PE 15-MHDA_20:4

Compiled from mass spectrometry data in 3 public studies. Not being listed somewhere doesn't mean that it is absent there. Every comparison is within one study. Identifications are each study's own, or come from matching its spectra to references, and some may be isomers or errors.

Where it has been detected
- HT-1080 cells (Homo sapiens) [1 study]
- heart (Mus musculus) [1 study]
- blood plasma (Mus musculus) [1 study]

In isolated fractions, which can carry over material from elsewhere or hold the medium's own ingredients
- kidney cortex, mitochondria (Rattus norvegicus) [1 study]